Title: ATP-dependent RNA helicase DBP1 (DBP1) in Saccharomyces cerevisiae

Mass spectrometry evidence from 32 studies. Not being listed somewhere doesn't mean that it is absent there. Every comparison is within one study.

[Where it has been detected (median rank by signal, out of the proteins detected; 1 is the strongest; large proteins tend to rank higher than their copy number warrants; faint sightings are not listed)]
- meiotic cells: no. 290 of 2600 (1 study)
- cultured cells: no. 1000 of 3500 (20 studies, middle half 530 to 1500)

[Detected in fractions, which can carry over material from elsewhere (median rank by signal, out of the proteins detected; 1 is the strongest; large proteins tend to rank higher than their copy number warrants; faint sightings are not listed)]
- cultured cells, mitochondria: no. 970 of 4100 (1 study)

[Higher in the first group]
- wild-type Saccharomyces cerevisiae cells grown in SCD medium; tunicamycin (4 h) vs untreated: quantified only in WT tunicamycin 4 h (n=4)
- Saccharomyces cerevisiae cells grown in synthetic complete glucose medium; ups1Δ vs wild type: 2.8x (n=4)
- diploid SK1 budding yeast cells; 10 h vs 0 h in sporulation medium: 1.6x (n=3)
- Saccharomyces cerevisiae BY4741 cells; 2 h glycerol at 37°C vs glucose, wild type: 2.8x (n=4)
- Saccharomyces cerevisiae cells; ethanol vs glucose as carbon source, wild type: quantified only in WT ethanol (n=4)
- haploid Saccharomyces cerevisiae cells grown in SCD medium; glucose starvation in SC medium for 20 h vs exponential growth in glucose medium: 1.7x (n=4)
- mitochondria isolated from Saccharomyces cerevisiae YPH499 cells; 37 °C vs 23 °C in wild type: quantified only in WT 37 °C (n=4)

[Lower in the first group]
- glucose-limited chemostat cultures of Saccharomyces cerevisiae CEN.PK113-7D; two-compartment scale-down system with glucose gradients vs single well-mixed chemostat: 1.6x (n=18)
- diploid wine yeast Saccharomyces cerevisiae cultures grown in the glycerol evolution medium (glycerol, phenylalanine, threonine); glycerol-evolved clones vs parental strain, grown in the glycerol evolution medium: 3.2x (n=3)
- Saccharomyces cerevisiae cells; 2 h recovery vs YPE growth, wild type: 1.6x (n=3)
- Saccharomyces cerevisiae W303-derived yeast cells; atg13 deletion vs wild type, both under nitrogen starvation: 2x (n=3)
- Saccharomyces cerevisiae W303-derived yeast cells; atg13 pho81 double deletion vs wild type, both under nitrogen starvation: 2x (n=3)

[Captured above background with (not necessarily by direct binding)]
- anti-HA pull-downs from Saccharomyces cerevisiae cell lysates; HA-PUB1 WT pull-down vs background control pull-down: 7.9x (n=5)
- pull-downs with DNA baits from soluble protein extracts of telomerase-negative (tlc1) Saccharomyces cerevisiae cells at senescence; telomeric DNA bait vs control DNA bait pull-down: 4.7x (n=4)

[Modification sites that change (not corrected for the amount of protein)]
- S12 phosphorylation (P24784): Saccharomyces cerevisiae cells grown in synthetic dextrose complete medium; rapamycin for 1 h vs untreated, in npr1 deletion cells: 3.2x higher (n=3)
- S12 phosphorylation (P24784): Saccharomyces cerevisiae wild-type cells grown in synthetic dextrose complete medium; nitrogen starvation vs exponential growth, wild type: 4.7x higher (n=6)